# Proteins co-purifying with GFP-WDR34 p.S410I versus wild-type WDR34 in human RPE1 WDR34-knockout cells

WDR34 (DYNC2I2) is an intermediate chain of dynein-2, the retrograde motor of the primary cilium, and its mutations cause skeletal ciliopathies. Human RPE1 WDR34-knockout cells stably expressing GFP-tagged wild-type WDR34 or the disease-associated S410I variant were serum-starved to induce cilia. They were then cross-linked with DSP, and GFP-tagged WDR34 and its bound proteins were captured on GFP-Trap beads.

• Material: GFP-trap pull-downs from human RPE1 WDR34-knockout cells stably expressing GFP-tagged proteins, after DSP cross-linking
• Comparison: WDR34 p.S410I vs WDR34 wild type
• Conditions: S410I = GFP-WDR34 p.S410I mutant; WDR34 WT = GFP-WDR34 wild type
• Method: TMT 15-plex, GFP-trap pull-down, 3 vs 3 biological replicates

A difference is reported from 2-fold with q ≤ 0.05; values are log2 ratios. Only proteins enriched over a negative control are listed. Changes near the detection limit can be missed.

Of 3531 proteins compared, 2 were higher and 9 lower in “S410I” than in “WDR34 WT”.

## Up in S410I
• BAG2 – BAG family molecular chaperone regulator 2 [O95816]; +1.1, 3/3 agree
• SQSTM1 – Sequestosome-1 [Q13501]; +1.0, 3/3 agree

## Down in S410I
• DYNLRB1 – Dynein light chain roadblock-type 1 [B1AKR6]; -1.7, 3/3 agree
• DYNC2H1 – Cytoplasmic dynein 2 heavy chain 1 [Q8NCM8]; -1.4, 3/3 agree
• DYNC2LI1 – Cytoplasmic dynein 2 light intermediate chain 1 [Q8TCX1]; -1.3, 3/3 agree
• MEST – Mesoderm-specific transcript homolog protein [Q5EB52]; -1.3, 3/3 agree
• DYNLT2B – Dynein light chain Tctex-type protein 2B [Q8WW35]; -1.3, 3/3 agree
• Q6LBN5 – Alpha-2 macroglobulin receptor; -1.2, 2/2 agree
• DYNC2I1 – Cytoplasmic dynein 2 intermediate chain 1 [Q8WVS4]; -1.2, 3/3 agree
• DYNLT1 – Dynein light chain Tctex-type 1 [P63172]; -1.1, 3/3 agree
• NDUFA4 – Cytochrome c oxidase subunit NDUFA4 [O00483]; -1.1, 3/3 agree

The S410I variant pulls down less of most dynein-2 subunits, including DYNC2H1, DYNC2LI1, the other intermediate chain DYNC2I1, and the light chains DYNLRB1, DYNLT1 and DYNLT2B. It pulls down more of the chaperone regulator BAG2 and SQSTM1, which is consistent with part of the mutant protein being handled as misfolded.